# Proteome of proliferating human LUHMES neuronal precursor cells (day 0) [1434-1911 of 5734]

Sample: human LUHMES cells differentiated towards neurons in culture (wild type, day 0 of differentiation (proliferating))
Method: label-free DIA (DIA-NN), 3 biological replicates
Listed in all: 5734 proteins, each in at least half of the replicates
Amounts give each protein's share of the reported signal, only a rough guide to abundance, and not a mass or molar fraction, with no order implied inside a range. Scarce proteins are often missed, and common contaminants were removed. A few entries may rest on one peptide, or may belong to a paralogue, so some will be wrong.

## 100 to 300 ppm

| Gene | Description |
| --- | --- |
| ALDH1L2 | Mitochondrial 10-formyltetrahydrofolate dehydrogenase |
| ALDOC | Fructose-bisphosphate aldolase C |
| AP1M1 | AP-1 complex subunit mu-1 |
| AP2A2 | AP-2 complex subunit alpha-2 |
| AP2S1 | AP-2 complex subunit sigma |
| AP3B1 | AP-3 complex subunit beta-1 |
| APEH | Acylamino-acid-releasing enzyme |
| ATP5PF | ATP synthase peripheral stalk subunit F6, mitochondrial |
| ATP6V1A | V-type proton ATPase catalytic subunit A |
| ATP6V1E1 | V-type proton ATPase subunit E 1 |
| BCAP31 | B-cell receptor-associated protein 31 |
| BCL7A | B-cell CLL/lymphoma 7 protein family member A |
| BTF3L4 | Transcription factor BTF3 homolog 4 |
| CAB39 | Calcium-binding protein 39 |
| CBFB | Core-binding factor subunit beta |
| CDC123 | Translation initiation factor eIF2 assembly protein |
| CEBPZ | CCAAT/enhancer-binding protein zeta |
| CEPT1 | Choline/ethanolaminephosphotransferase 1 |
| CHD7 | Chromodomain-helicase-DNA-binding protein 7 |
| CHMP1B | Charged multivesicular body protein 1b |
| CIRBP | Cold-inducible RNA-binding protein |
| CKAP4 | Cytoskeleton-associated protein 4 |
| CLIC4 | Chloride intracellular channel protein 4 |
| CLPX | ATP-dependent clpX-like chaperone, mitochondrial |
| COLGALT1 | Procollagen galactosyltransferase 1 |
| COQ8A | Atypical kinase COQ8A, mitochondrial |
| COX7C | Cytochrome c oxidase subunit 7C, mitochondrial |
| CPSF1 | Cleavage and polyadenylation specificity factor subunit 1 |
| CRYZ | Quinone oxidoreductase |
| CSTB | Cystatin-B |
| CSTF2T | Cleavage stimulation factor subunit 2 tau variant |
| CTNNBL1 | Beta-catenin-like protein 1 |
| CTNND1 | Catenin delta-1 |
| CUL4B | Cullin-4B |
| CYFIP1 | Cytoplasmic FMR1-interacting protein 1 |
| CYRIB | CYFIP-related Rac1 interactor B |
| DCUN1D5 | DCN1-like protein 5 |
| DDX50 | ATP-dependent RNA helicase DDX50 |
| DERA | Deoxyribose-phosphate aldolase |
| DIMT1 | Dimethyladenosine transferase |
| DNAJC8 | DnaJ homolog subfamily C member 8 |
| EML4 | Echinoderm microtubule-associated protein-like 4 |
| ERP44 | Endoplasmic reticulum resident protein 44 |
| EXOSC7 | Exosome complex component RRP42 |
| FAF2 | FAS-associated factor 2 |
| FRG1 | Protein FRG1 |
| GATM | Glycine amidinotransferase, mitochondrial |
| GGCT | Gamma-glutamylcyclotransferase |
| GNL2 | Nucleolar GTP-binding protein 2 |
| GTF2A1 | Transcription initiation factor IIA subunit 1 |
| HEATR3 | HEAT repeat-containing protein 3 |
| HMGN1 | Non-histone chromosomal protein HMG-14 |
| HSBP1 | Heat shock factor-binding protein 1 |
| INS-IGF2/INS | Insulin, isoform 2 |
| KIF2A | Kinesin-like protein KIF2A |
| KIF5C | Kinesin heavy chain isoform 5C |
| LAMP2 | Lysosome-associated membrane glycoprotein 2 |
| LAMTOR3 | Ragulator complex protein LAMTOR3 |
| LANCL1 | Glutathione S-transferase LANCL1 |
| LIN7C | Protein lin-7 homolog C |
| LPCAT1 | Lysophosphatidylcholine acyltransferase 1 |
| LSM2 | U6 snRNA-associated Sm-like protein LSm2 |
| MCCC2 | Methylcrotonoyl-CoA carboxylase beta chain, mitochondrial |
| MRPL21 | Large ribosomal subunit protein bL21m |
| MRPL22 | Large ribosomal subunit protein uL22m |
| MRPL23 | Large ribosomal subunit protein uL23m |
| MRPL34 | Large ribosomal subunit protein bL34m |
| MRPL37 | Large ribosomal subunit protein mL37 |
| MRPL45 | Large ribosomal subunit protein mL45 |
| MRPL49 | Large ribosomal subunit protein mL49 |
| MRPS18A | Large ribosomal subunit protein mL66 |
| MRPS22 | Small ribosomal subunit protein mS22 |
| MRPS27 | Small ribosomal subunit protein mS27 |
| MRPS7 | Small ribosomal subunit protein uS7m |
| MTPN | Myotrophin |
| NAE1 | NEDD8-activating enzyme E1 regulatory subunit |
| NCLN | BOS complex subunit NCLN |
| NDUFA10 | NADH dehydrogenase [ubiquinone] 1 alpha subcomplex subunit 10, mitochondrial |
| NDUFB4 | NADH dehydrogenase [ubiquinone] 1 beta subcomplex subunit 4 |
| NEFH | Neurofilament heavy polypeptide |
| NLE1 | Notchless protein homolog 1 |
| NMT1 | Glycylpeptide N-tetradecanoyltransferase 1 |
| NOL11 | Nucleolar protein 11 |
| NOSIP | Nitric oxide synthase-interacting protein |
| NUP62 | Nuclear pore glycoprotein p62 |
| NUP88 | Nuclear pore complex protein Nup88 |
| OAT | Ornithine aminotransferase, mitochondrial |
| PCBP3 | Poly(rC)-binding protein 3 |
| PFDN5 | Prefoldin subunit 5 |
| PLCG1 | 1-phosphatidylinositol 4,5-bisphosphate phosphodiesterase gamma-1 |
| PLPBP | Pyridoxal phosphate homeostasis protein |
| PNN | Pinin |
| POLR2I | DNA-directed RNA polymerase II subunit RPB9 |
| POR | NADPH--cytochrome P450 reductase |
| PPP1R7 | Protein phosphatase 1 regulatory subunit 7 |
| PPP4C | Serine/threonine-protein phosphatase 4 catalytic subunit |
| PRPF31 | U4/U6 small nuclear ribonucleoprotein Prp31 |
| PRRC2C | Protein PRRC2C |
| PTGES2 | Prostaglandin E synthase 2 |
| RAD23A | UV excision repair protein RAD23 homolog A |
| RAVER1 | Ribonucleoprotein PTB-binding 1 |
| RDH11 | Retinol dehydrogenase 11 |
| RFC2 | Replication factor C subunit 2 |
| RFC5 | Replication factor C subunit 5 |
| RIOX2 | Ribosomal oxygenase 2 |
| RNF126 | E3 ubiquitin-protein ligase RNF126 |
| RNF2 | E3 ubiquitin-protein ligase RING2 |
| RPA3 | Replication protein A 14 kDa subunit |
| RPRD1A | Regulation of nuclear pre-mRNA domain-containing protein 1A |
| RPRD1B | Regulation of nuclear pre-mRNA domain-containing protein 1B |
| RRP15 | RRP15-like protein |
| RTF1 | RNA polymerase-associated protein RTF1 homolog |
| S100A13 | Protein S100-A13 |
| SART1 | U4/U6.U5 tri-snRNP-associated protein 1 |
| SCAMP3 | Secretory carrier-associated membrane protein 3 |
| SEPHS1 | Selenide, water dikinase 1 |
| SF3A2 | Splicing factor 3A subunit 2 |
| SF3B4 | Splicing factor 3B subunit 4 |
| SLX9 | Ribosome biogenesis protein SLX9 homolog |
| SMARCE1 | SWI/SNF-related matrix-associated actin-dependent regulator of chromatin subfamily E member 1 |
| SRP54 | Signal recognition particle subunit SRP54 |
| SRRM1 | Serine/arginine repetitive matrix protein 1 |
| SUPV3L1 | ATP-dependent RNA helicase SUPV3L1, mitochondrial |
| TFG | Protein TFG |
| THOP1 | Thimet oligopeptidase |
| TIMM17A | Mitochondrial import inner membrane translocase subunit Tim17-A |
| TMEM70 | Transmembrane protein 70, mitochondrial |
| TRAPPC3 | Trafficking protein particle complex subunit 3 |
| UBAP2L | Ubiquitin-associated protein 2-like |
| UBE2O | (E3-independent) E2 ubiquitin-conjugating enzyme |
| UBE2R2 | Ubiquitin-conjugating enzyme E2 R2 |
| UBLCP1 | Ubiquitin-like domain-containing CTD phosphatase 1 |
| UQCRB | Cytochrome b-c1 complex subunit 7 |
| WDR3 | WD repeat-containing protein 3 |
| YKT6 | Synaptobrevin homolog YKT6 |
| ZRANB2 | Zinc finger Ran-binding domain-containing protein 2 |

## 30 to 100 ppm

| Gene name | Name |
| --- | --- |
| AAMP | Angio-associated migratory cell protein |
| ABCF3 | ATP-binding cassette sub-family F member 3 |
| ABRACL | Costars family protein ABRACL |
| AFDN | Afadin |
| AFG2A | ATPase family gene 2 protein homolog A |
| AGK | Acylglycerol kinase, mitochondrial |
| AIP | AH receptor-interacting protein |
| ALDH1B1 | Aldehyde dehydrogenase X, mitochondrial |
| ANKRD17 | Ankyrin repeat domain-containing protein 17 |
| AP3S1 | AP-3 complex subunit sigma-1 |
| ARGLU1 | Arginine and glutamate-rich protein 1 |
| ARL2BP | ADP-ribosylation factor-like protein 2-binding protein |
| ARL6IP1 | ADP-ribosylation factor-like protein 6-interacting protein 1 |
| ARL8B | ADP-ribosylation factor-like protein 8B |
| ASF1A | Histone chaperone ASF1A |
| ATAD3B | ATPase family AAA domain-containing protein 3B |
| ATG3 | Ubiquitin-like-conjugating enzyme ATG3 |
| ATP6V0D1 | V-type proton ATPase subunit d 1 |
| ATP6V1G1 | V-type proton ATPase subunit G 1 |
| ATXN7L3B | Ataxin-7-like protein 3B |
| BAZ1A | Bromodomain adjacent to zinc finger domain protein 1A |
| BID | BH3-interacting domain death agonist |
| BLVRA | Biliverdin reductase A |
| BNIP1 | Vesicle transport protein SEC20 |
| BRAT1 | Integrator complex assembly factor BRAT1 |
| C11orf54 | Ester hydrolase C11orf54 |
| CAMKV | CaM kinase-like vesicle-associated protein |
| CAPZA2 | F-actin-capping protein subunit alpha-2 |
| CARM1 | Histone-arginine methyltransferase CARM1 |
| CASP3 | Caspase-3 |
| CCAR1 | Cell division cycle and apoptosis regulator protein 1 |
| CCDC47 | PAT complex subunit CCDC47 |
| CCDC6 | Coiled-coil domain-containing protein 6 |
| CCNB1 | G2/mitotic-specific cyclin-B1 |
| CD2BP2 | CD2 antigen cytoplasmic tail-binding protein 2 |
| CDC34 | Ubiquitin-conjugating enzyme E2 R1 |
| CDCA8 | Borealin |
| CDK4 | Cyclin-dependent kinase 4 |
| CDK9 | Cyclin-dependent kinase 9 |
| CERS6 | Ceramide synthase 6 |
| CFAP20 | Cilia- and flagella-associated protein 20 |
| CHCHD2 | Coiled-coil-helix-coiled-coil-helix domain-containing protein 2 |
| CHMP1A | Charged multivesicular body protein 1a |
| CHMP4B | Charged multivesicular body protein 4b |
| CHMP5 | Charged multivesicular body protein 5 |
| CIAO2B | Cytosolic iron-sulfur assembly component 2B |
| CLPP | ATP-dependent Clp protease proteolytic subunit, mitochondrial |
| CMBL | Carboxymethylenebutenolidase homolog |
| CMSS1 | Protein CMSS1 |
| CNOT2 | CCR4-NOT transcription complex subunit 2 |
| COIL | Coilin |
| COPS7B | COP9 signalosome complex subunit 7b |
| CORO1B | Coronin-1B |
| COX17 | Cytochrome c oxidase copper chaperone |
| CPOX | Oxygen-dependent coproporphyrinogen-III oxidase, mitochondrial |
| CPSF2 | Cleavage and polyadenylation specificity factor subunit 2 |
| CRK | Adapter molecule crk |
| CSTF3 | Cleavage stimulation factor subunit 3 |
| CTNNB1 | Catenin beta-1 |
| CUL3 | Cullin-3 |
| CUL4A | Cullin-4A |
| CYB5R3 | NADH-cytochrome b5 reductase 3 |
| DCAF7 | DDB1- and CUL4-associated factor 7 |
| DCTN1 | Dynactin subunit 1 |
| DCTN3 | Dynactin subunit 3 |
| DDX10 | Probable ATP-dependent RNA helicase DDX10 |
| DDX49 | Probable ATP-dependent RNA helicase DDX49 |
| DHX36 | ATP-dependent DNA/RNA helicase DHX36 |
| DHX37 | Probable ATP-dependent RNA helicase DHX37 |
| DIAPH1 | Protein diaphanous homolog 1 |
| DNAJB6 | DnaJ homolog subfamily B member 6 |
| DNAJC11 | DnaJ homolog subfamily C member 11 |
| DNAJC9 | DnaJ homolog subfamily C member 9 |
| DNMT3A | DNA (cytosine-5)-methyltransferase 3A |
| DNTTIP2 | Deoxynucleotidyltransferase terminal-interacting protein 2 |
| DPF2 | Zinc finger protein ubi-d4 |
| DPH2 | 2-(3-amino-3-carboxypropyl)histidine synthase subunit 2 |
| DPP3 | Dipeptidyl peptidase 3 |
| DPYSL3 | Dihydropyrimidinase-related protein 3 |
| DUS3L | tRNA-dihydrouridine(47) synthase [NAD(P)(+)]-like |
| DYNC1I2 | Cytoplasmic dynein 1 intermediate chain 2 |
| EBF3 | Transcription factor COE3 |
| EDC4 | Enhancer of mRNA-decapping protein 4 |
| EHD4 | EH domain-containing protein 4 |
| EIF2B5 | Translation initiation factor eIF2B subunit epsilon |
| ELAVL2 | ELAV-like protein 2 |
| ELP3 | Elongator complex protein 3 |
| EMC1 | ER membrane protein complex subunit 1 |
| ERO1A | ERO1-like protein alpha |
| EXOSC1 | Exosome complex component CSL4 |
| FAM98A | Protein FAM98A |
| FIP1L1 | Pre-mRNA 3'-end-processing factor FIP1 |
| FYN | Tyrosine-protein kinase Fyn |
| GATAD2A | Transcriptional repressor p66-alpha |
| GATD3 | Glutamine amidotransferase-like class 1 domain-containing protein 3, mitochondrial |
| GCSH | Glycine cleavage system H protein, mitochondrial |
| GHITM | Growth hormone-inducible transmembrane protein |
| GIGYF2 | GRB10-interacting GYF protein 2 |
| GLRX5 | Glutaredoxin-related protein 5, mitochondrial |
| GMFB | Glia maturation factor beta |
| GMNN | Geminin |
| GNAS | Guanine nucleotide-binding protein G(s) subunit alpha isoforms XLas |
| GNB2 | Guanine nucleotide-binding protein G(I)/G(S)/G(T) subunit beta-2 |
| GNG5 | Guanine nucleotide-binding protein G(I)/G(S)/G(O) subunit gamma-5 |
| GNL1 | Guanine nucleotide-binding protein-like 1 |
| GNL3L | Guanine nucleotide-binding protein-like 3-like protein |
| GPHN | Gephyrin |
| GRB2 | Growth factor receptor-bound protein 2 |
| GRHPR | Glyoxylate reductase/hydroxypyruvate reductase |
| GSTM3 | Glutathione S-transferase Mu 3 |
| GTF2E1 | General transcription factor IIE subunit 1 |
| GTF2F1 | General transcription factor IIF subunit 1 |
| GTF2F2 | General transcription factor IIF subunit 2 |
| GTF3C1 | General transcription factor 3C polypeptide 1 |
| GTF3C4 | General transcription factor 3C polypeptide 4 |
| GTPBP1 | GTP-binding protein 1 |
| GUK1 | Guanylate kinase |
| HELLS | Lymphoid-specific helicase |
| HGS | Hepatocyte growth factor-regulated tyrosine kinase substrate |
| HINT2 | Adenosine 5'-monophosphoramidase HINT2 |
| HLA-C | HLA class I histocompatibility antigen, C alpha chain |
| HMGN5 | High mobility group nucleosome-binding domain-containing protein 5 |
| HMOX2 | Heme oxygenase 2 |
| HUWE1 | E3 ubiquitin-protein ligase HUWE1 |
| IDI1 | Isopentenyl-diphosphate Delta-isomerase 1 |
| IK | Protein Red |
| ILKAP | Integrin-linked kinase-associated serine/threonine phosphatase 2C |
| ILVBL | 2-hydroxyacyl-CoA lyase 2 |
| IMP4 | U3 small nucleolar ribonucleoprotein protein IMP4 |
| IMPDH1 | Inosine-5'-monophosphate dehydrogenase 1 |
| IPO11 | Importin-11 |
| IPO9 | Importin-9 |
| ITGB1 | Integrin beta-1 |
| IVD | Isovaleryl-CoA dehydrogenase, mitochondrial |
| KDM3B | Lysine-specific demethylase 3B |
| KIF22 | Kinesin-like protein KIF22 |
| KLC1 | Kinesin light chain 1 |
| KRR1 | KRR1 small subunit processome component homolog |
| LARS2 | Leucine--tRNA ligase, mitochondrial |
| LDAH | Lipid droplet-associated hydrolase |
| LIG3 | DNA ligase 3 |
| LMNA | Prelamin-A/C |
| LRRC40 | Leucine-rich repeat-containing protein 40 |
| LRRC58 | Leucine-rich repeat-containing protein 58 |
| LSM14A | Protein LSM14 homolog A |
| MACROD1 | ADP-ribose glycohydrolase MACROD1 |
| MAK16 | Protein MAK16 homolog |
| MAP2K2 | Dual specificity mitogen-activated protein kinase kinase 2 |
| MARCHF5 | E3 ubiquitin-protein ligase MARCHF5 |
| MCMBP | Mini-chromosome maintenance complex-binding protein |
| MDC1 | Mediator of DNA damage checkpoint protein 1 |
| MDK | Midkine |
| MESD | LRP chaperone MESD |
| METAP1 | Methionine aminopeptidase 1 |
| METTL1 | tRNA (guanine-N(7)-)-methyltransferase |
| MGST1 | Microsomal glutathione S-transferase 1 |
| MMS19 | MMS19 nucleotide excision repair protein homolog |
| MOB1B/MOB1A | MOB kinase activator 1B |
| MOGS | Mannosyl-oligosaccharide glucosidase |
| MORF4L1 | Mortality factor 4-like protein 1 |
| MPHOSPH10 | U3 small nucleolar ribonucleoprotein protein MPP10 |
| MRPL11 | Large ribosomal subunit protein uL11m |
| MRPL13 | Large ribosomal subunit protein uL13m |
| MRPL18 | Large ribosomal subunit protein uL18m |
| MRPL24 | Large ribosomal subunit protein uL24m |
| MRPL3 | Large ribosomal subunit protein uL3m |
| MRPL4 | Large ribosomal subunit protein uL4m |
| MRPL41 | Large ribosomal subunit protein mL41 |
| MRPL43 | Large ribosomal subunit protein mL43 |
| MRPL47 | Large ribosomal subunit protein uL29m |
| MRPL50 | Large ribosomal subunit protein mL50 |
| MRPL54 | Large ribosomal subunit protein mL54 |
| MRPL58 | Large ribosomal subunit protein mL62 |
| MRPL9 | Large ribosomal subunit protein bL9m |
| MRPS15 | Small ribosomal subunit protein uS15m |
| MRPS16 | Small ribosomal subunit protein bS16m |
| MRPS17 | Small ribosomal subunit protein uS17m |
| MRPS18B | Small ribosomal subunit protein mS40 |
| MRPS24 | Small ribosomal subunit protein uS3m |
| MRRF | Ribosome-recycling factor, mitochondrial |
| MT-ATP8 | ATP synthase F(0) complex subunit 8 |
| MT-CYB | Cytochrome b |
| MTA1 | Metastasis-associated protein MTA1 |
| MTX1 | Metaxin-1 |
| MYCBP | c-Myc-binding protein |
| MYDGF | Myeloid-derived growth factor |
| NAA25 | N-alpha-acetyltransferase 25, NatB auxiliary subunit |
| NCALD | Neurocalcin-delta |
| NCAPH | Condensin complex subunit 2 |
| NCDN | Neurochondrin |
| NCOA5 | Nuclear receptor coactivator 5 |
| NDUFA3 | NADH dehydrogenase [ubiquinone] 1 alpha subcomplex subunit 3 |
| NDUFAF3 | NADH dehydrogenase [ubiquinone] 1 alpha subcomplex assembly factor 3 |
| NDUFB1 | NADH dehydrogenase [ubiquinone] 1 beta subcomplex subunit 1 |
| NDUFB11 | NADH dehydrogenase [ubiquinone] 1 beta subcomplex subunit 11, mitochondrial |
| NDUFB8 | NADH dehydrogenase [ubiquinone] 1 beta subcomplex subunit 8, mitochondrial |
| NDUFS5 | NADH dehydrogenase [ubiquinone] iron-sulfur protein 5 |
| NFYB | Nuclear transcription factor Y subunit beta |
| NFYC | Nuclear transcription factor Y subunit gamma |
| NGDN | Neuroguidin |
| NHERF1 | Na(+)/H(+) exchange regulatory cofactor NHE-RF1 |
| NIP7 | 60S ribosome subunit biogenesis protein NIP7 homolog |
| NIPSNAP3A | Protein NipSnap homolog 3A |
| NOP10 | H/ACA ribonucleoprotein complex subunit 3 |
| NOP14 | Nucleolar protein 14 |
| NQO1 | NAD(P)H dehydrogenase [quinone] 1 |
| NRDC | Nardilysin |
| NT5DC1 | 5'-nucleotidase domain-containing protein 1 |
| NUBP2 | Cytosolic Fe-S cluster assembly factor NUBP2 |
| NUCB1 | Nucleobindin-1 |
| NUDT1 | Oxidized purine nucleoside triphosphate hydrolase |
| NUP153 | Nuclear pore complex protein Nup153 |
| NUP35 | Nucleoporin NUP35 |
| NUP54 | Nucleoporin p54 |
| NUP85 | Nuclear pore complex protein Nup85 |
| NUP98 | Nuclear pore complex protein Nup98-Nup96 |
| NXF1 | Nuclear RNA export factor 1 |
| OGT | UDP-N-acetylglucosamine--peptide N-acetylglucosaminyltransferase 110 kDa subunit |
| OPA1 | Dynamin-like GTPase OPA1, mitochondrial |
| OXA1L | Mitochondrial inner membrane protein OXA1L |
| P4HA1 | Prolyl 4-hydroxylase subunit alpha-1 |
| PALS2 | Protein PALS2 |
| PBDC1 | Protein PBDC1 |
| PCBD1 | Pterin-4-alpha-carbinolamine dehydratase |
| PCYT1A | Choline-phosphate cytidylyltransferase A |
| PDCD2L | Programmed cell death protein 2-like |
| PDCL3 | Phosducin-like protein 3 |
| PDLIM4 | PDZ and LIM domain protein 4 |
| PDXP | Chronophin |
| PFKL | ATP-dependent 6-phosphofructokinase, liver type |
| PFKP | ATP-dependent 6-phosphofructokinase, platelet type |
| PHC2 | Polyhomeotic-like protein 2 |
| PHF6 | PHD finger protein 6 |
| PIN1 | Peptidyl-prolyl cis-trans isomerase NIMA-interacting 1 |
| PLAA | Phospholipase A-2-activating protein |
| PLEC | Plectin |
| PLOD2 | Procollagen-lysine,2-oxoglutarate 5-dioxygenase 2 |
| POLR2A | DNA-directed RNA polymerase II subunit RPB1 |
| POLR2D | DNA-directed RNA polymerase II subunit RPB4 |
| POP7 | Ribonuclease P protein subunit p20 |
| PPP6C | Serine/threonine-protein phosphatase 6 catalytic subunit |
| PPP6R3 | Serine/threonine-protein phosphatase 6 regulatory subunit 3 |
| PRKCI | Protein kinase C iota type |
| PRP4K | Serine/threonine-protein kinase PRP4 homolog |
| PSMG2 | Proteasome assembly chaperone 2 |
| PTDSS2 | Phosphatidylserine synthase 2 |
| PTPN11 | Tyrosine-protein phosphatase non-receptor type 11 |
| PWP1 | Periodic tryptophan protein 1 homolog |
| PYCR2 | Pyrroline-5-carboxylate reductase 2 |
| QRICH1 | Transcriptional regulator QRICH1 |
| RAD21 | Double-strand-break repair protein rad21 homolog |
| RALA | Ras-related protein Ral-A |
| RAP1GDS1 | Rap1 GTPase-GDP dissociation stimulator 1 |
| RBFOX2 | RNA binding protein fox-1 homolog 2 |
| RBM10 | RNA-binding protein 10 |
| RBM22 | Pre-mRNA-splicing factor RBM22 |
| RBM34 | RNA-binding protein 34 |
| RECQL5 | ATP-dependent DNA helicase Q5 |
| RELA | Transcription factor p65 |
| RER1 | Protein RER1 |
| RFC1 | Replication factor C subunit 1 |
| RHOT2 | Mitochondrial Rho GTPase 2 |
| RNASEH2A | Ribonuclease H2 subunit A |
| RNMT | mRNA cap guanine-N(7) methyltransferase |
| RPA1 | Replication protein A 70 kDa DNA-binding subunit |
| RPP30 | Ribonuclease P protein subunit p30 |
| RPS27L | Ribosomal protein eS27-like |
| SARS2 | Serine--tRNA ligase, mitochondrial |
| SATB1 | DNA-binding protein SATB1 |
| SBDS | Ribosome maturation protein SBDS |
| SCARB2 | Lysosome membrane protein 2 |
| SCML2 | Sex comb on midleg-like protein 2 |
| SCRIB | Protein scribble homolog |
| SEC13 | Protein SEC13 homolog |
| SEC23IP | SEC23-interacting protein |
| SEC24C | Protein transport protein Sec24C |
| SEC63 | Translocation protein SEC63 homolog |
| SKIC8 | Superkiller complex protein 8 |
| SLC12A2 | Solute carrier family 12 member 2 |
| SLC1A3 | Excitatory amino acid transporter 1 |
| SLC25A22 | Mitochondrial glutamate carrier 1 |
| SLC29A1 | Equilibrative nucleoside transporter 1 |
| SMCHD1 | Structural maintenance of chromosomes flexible hinge domain-containing protein 1 |
| SNF8 | Vacuolar-sorting protein SNF8 |
| SNW1 | SNW domain-containing protein 1 |
| SNX1 | Sorting nexin-1 |
| SNX12 | Sorting nexin-12 |
| SPCS2 | Signal peptidase complex subunit 2 |
| SPTBN2 | Spectrin beta chain, non-erythrocytic 2 |
| SSBP3 | Single-stranded DNA-binding protein 3 |
| STAT1 | Signal transducer and activator of transcription 1-alpha/beta |
| STK24 | Serine/threonine-protein kinase 24 |
| STK26 | Serine/threonine-protein kinase 26 |
| STUB1 | E3 ubiquitin-protein ligase CHIP |
| SUPT5H | Transcription elongation factor SPT5 |
| SYNGR1 | Synaptogyrin-1 |
| TATDN1 | Deoxyribonuclease TATDN1 |
| TBCD | Tubulin-specific chaperone D |
| TELO2 | Telomere length regulation protein TEL2 homolog |
| THOC3 | THO complex subunit 3 |
| THOC6 | THO complex subunit 6 |
| THUMPD1 | THUMP domain-containing protein 1 |
| TLE1 | Transducin-like enhancer protein 1 |
| TM9SF3 | Transmembrane 9 superfamily member 3 |
| TM9SF4 | Transmembrane 9 superfamily member 4 |
| TMA16 | Translation machinery-associated protein 16 |
| TMED2 | Transmembrane emp24 domain-containing protein 2 |
| TMED5 | Transmembrane emp24 domain-containing protein 5 |
| TMEM167A | Protein kish-A |
| TNPO3 | Transportin-3 |
| TOR1AIP1 | Torsin-1A-interacting protein 1 |
| TRIM72 | Tripartite motif-containing protein 72 |
| TRIR | Telomerase RNA component interacting RNase |
| TRNT1 | CCA tRNA nucleotidyltransferase 1, mitochondrial |
| TSR2 | Pre-rRNA-processing protein TSR2 homolog |
| UBA3 | NEDD8-activating enzyme E1 catalytic subunit |
| UBAP2 | Ubiquitin-associated protein 2 |
| UBR4 | E3 ubiquitin-protein ligase UBR4 |
| UBXN7 | UBX domain-containing protein 7 |
| UFD1 | Ubiquitin recognition factor in ER-associated degradation protein 1 |
| UNC119B | Protein unc-119 homolog B |
| UQCRQ | Cytochrome b-c1 complex subunit 8 |
| URM1 | Ubiquitin-related modifier 1 |
| UTP15 | U3 small nucleolar RNA-associated protein 15 homolog |
| UTP6 | U3 small nucleolar RNA-associated protein 6 homolog |
| VAPB | Vesicle-associated membrane protein-associated protein B/C |
| VPS25 | Vacuolar protein-sorting-associated protein 25 |
| VPS29 | Vacuolar protein sorting-associated protein 29 |
| WBP11 | WW domain-binding protein 11 |
| WDR5 | WD repeat-containing protein 5 |
| WDR74 | WD repeat-containing protein 74 |
| WDR75 | WD repeat-containing protein 75 |
| WRNIP1 | ATPase WRNIP1 |
| XPO7 | Exportin-7 |
| XRCC1 | DNA repair protein XRCC1 |
| YME1L1 | ATP-dependent zinc metalloprotease YME1L1 |
| YRDC | Threonylcarbamoyl-AMP synthase |
| YTHDF3 | YTH domain-containing family protein 3 |
| ZC3H11A | Zinc finger CCCH domain-containing protein 11A |
| ZNF326 | DBIRD complex subunit ZNF326 |
| ZNF428 | Zinc finger protein 428 |
| ZNRD2 | Protein ZNRD2 |